Rattus norvegicus CDGSH iron sulfur domain 3 (Cisd3)

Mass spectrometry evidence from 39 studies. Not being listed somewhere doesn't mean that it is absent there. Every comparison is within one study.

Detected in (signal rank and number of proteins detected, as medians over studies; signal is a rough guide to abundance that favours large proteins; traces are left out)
• kidney tubules	rank 210 of 5900 (1 study)
• glomerulus	rank 320 of 6200 (1 study)
• spermatids	rank 470 of 4200 (1 study)
• spermatocytes	rank 570 of 4300 (1 study)
• kidney	rank 840 of 7300 (3 studies, 570 to 2800)
• Sertoli cells	rank 790 of 4400 (1 study)
• frontal cortex	rank 920 of 4800 (1 study)
• heart	rank 1300 of 4400 (7 studies, 720 to 2400)
• neurointermediate lobe of pituitary	rank 1800 of 7400 (2 studies, 1500 to 2100)
• brain	rank 1700 of 6100 (2 studies, 990 to 2400)
• heart left ventricle	rank 1300 of 3300 (3 studies, 1200 to 1900)
• liver	rank 1600 of 4100 (5 studies, 560 to 3100)
• bone marrow mesenchymal stromal cells	rank 2500 of 7300 (1 study)
• PC12 cells	rank 1800 of 3600 (1 study)
• hippocampus	rank 2200 of 5200 (6 studies, 1900 to 5400)
• submandibular gland	rank 2300 of 4700 (1 study)
• neocortex	rank 2100 of 3300 (1 study)
• cardiomyocytes	rank 2800 of 5500 (1 study)
• spinal cord	rank 3400 of 6700 (2 studies, 2700 to 4000)
• medial prefrontal cortex	rank 3000 of 4500 (1 study)
• trigeminal ganglion	rank 3300 of 4800 (1 study)
• INS-1E cells	rank 6900 of 10000 (1 study)

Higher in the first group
• 7-day myotubes vs undifferentiated myoblasts [membrane-enriched fraction of rat L6 myoblast cell line differentiated into myotubes]: 1.3x (n=3)

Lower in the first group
• pregnancy (day 18 of gestation) vs non-pregnant [liver of adult female Wistar rats]: 1.6x (n=7)
• Tbx18 transduction vs GFP transduction [neonatal rat ventricular myocytes in culture]: 1.5x (n=5)

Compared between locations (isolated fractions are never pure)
• defect callus with scaffold vs contralateral bone, diabetic rats, 21 days [femoral bone tissue of rats]: 2.6x higher (n=4)
• membrane fraction vs total lysate [Rattus norvegicus INS-1E cells]: 2x higher (n=3)
• kidney vs liver [Rattus norvegicus]: quantified only in kidney (n=3)
• tubules vs glomeruli, after ex vivo perifusion [Rattus norvegicus]: 2x higher (n=3)